Title: Homo sapiens HOXA5 (Homeobox protein Hox-A5)

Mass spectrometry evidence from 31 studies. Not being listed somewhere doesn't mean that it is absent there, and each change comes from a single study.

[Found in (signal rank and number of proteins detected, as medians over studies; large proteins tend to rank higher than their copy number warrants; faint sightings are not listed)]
  IMR-90 cells | #3000 of 8500 (1 study)
  HEK293T cells | #3300 of 7200 (7 studies, 2400 to 5600)
  Flp-In T-REx 293 cells | #4000 of 8300 (1 study)
  cholangiocytes | #4300 of 7500 (1 study)
  PNT1A cells | #3700 of 5300 (1 study)
  HEK293 cells | #4900 of 8400 (6 studies, 3500 to 6000)
  MD55A3 cells | #5400 of 7700 (1 study)
  T-REx-293 cells | #6000 of 8900 (1 study)
  Merkel cell carcinoma xenograft tumor (Homo sapiens with Mus musculus) | #6900 of 11000 (1 study)

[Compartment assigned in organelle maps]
  nucleus | Flp-In 293 cells, HEK293 cells
  nucleoplasm | HEK293 cells

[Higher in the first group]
  gefitinib (48 h) vs untreated, both with BCL6 siRNA, in human A431 epidermoid carcinoma cells: 1.5-fold (n=3)
  NS1 G184R vs NS1 G184 virus (F103/M106 background), in human A549 cells: quantified only in FM G184R (n=6)
  chronic heat stress 39 °C for 1 day vs 37 °C, wild type, in human HEK293T cells: 4.4-fold (n=3)
  chronic heat stress 39 °C for 4 days vs 37 °C, wild type, in human HEK293T cells: 3.2-fold (n=3)
  chronic heat stress 39 °C for 1 day vs 37 °C, Hsp90α knockout, in human HEK293T cells: 2-fold (n=3)
  chronic heat stress 39 °C for 4 days vs 37 °C, Hsp90α knockout, in human HEK293T cells: 2.6-fold (n=3)
  chronic heat stress 39 °C for 4 days vs 37 °C, Hsp90β knockout, in human HEK293T cells: 2.4-fold (n=3)
  miR-34a vs negative control siRNA, in human HEK293T cells: 2-fold (n=5)
  abasic-modified miR-34a vs negative control siRNA, in human HEK293T cells: 1.9-fold (n=5)
  rosiglitazone vs DMSO (8 days), in in vitro differentiated human SGBS adipocytes: 2.6-fold (n=3)

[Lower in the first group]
  hypoxia (1% O2, 1 week) vs normoxia (21% O2), in human HEK293 wild-type cells: 2.2-fold (n=3)
  replicative senescent vs proliferative, in NP-40-insoluble fraction of human IMR90 lung fibroblasts: 2.1-fold (n=4)
  replicative senescent vs proliferative, both ATP-supplemented, in NP-40-insoluble fraction of human IMR90 lung fibroblasts: 2.5-fold (n=4)
  replicative senescent vs proliferative, in NP-40-soluble fraction of human IMR90 lung fibroblasts: 1.7-fold (n=4)
  replicative senescent vs proliferative, both ATP-supplemented, in NP-40-soluble fraction of human IMR90 lung fibroblasts: 2.3-fold (n=4)
  replicative senescent vs proliferative, in total lysate of human IMR90 lung fibroblasts: 1.9-fold (n=4)
  Inflachromene (5 days) vs untreated, in proliferative early-passage human IMR90 lung fibroblasts: 3.9-fold (n=3)
  serum starvation (0.01% FBS, 1 day) vs complete medium, in proliferative early-passage human IMR90 lung fibroblasts: 2.5-fold (n=3)
  hydrogen peroxide (2 h, lysed 24 h later) vs untreated, in proliferative early-passage human IMR90 lung fibroblasts: 1.7-fold (n=3)
  replicative senescence vs proliferative cells, in human IMR90 lung fibroblasts: 1.6-fold (n=4)
  replicative senescence vs proliferative, in human IMR90 lung fibroblasts: 1.9-fold (n=4)
  replicative senescence vs proliferative, both treated with 8 uM Bortezomib for 4 h, in human IMR90 lung fibroblasts: 1.6-fold (n=4)

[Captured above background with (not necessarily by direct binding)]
  GFP-NRBP1 pull-down vs wild-type cells (no GFP), untreated, in anti-GFP pull-downs from human HEK293 cells: 2.1-fold (n=5, technical repeats)
  GFP-NRBP1 pull-down vs wild-type cells (no GFP), both treated with 0.5 M sorbitol for 30 min, in anti-GFP pull-downs from human HEK293 cells: 2.3-fold (n=5, technical repeats)
  GlcNAz labeling vs no GlcNAz, in GlcNAz click-chemistry pull-downs from human HEK293T cells: 6-fold (n=3)
  nucleosome pull-down vs empty beads, in streptavidin-bead pull-downs from human HEK293T cell lysate: 15-fold (n=3)
  chromatosome (unmodified H1.2) pull-down vs empty beads, in streptavidin-bead pull-downs from human HEK293T cell lysate: 11-fold (n=3)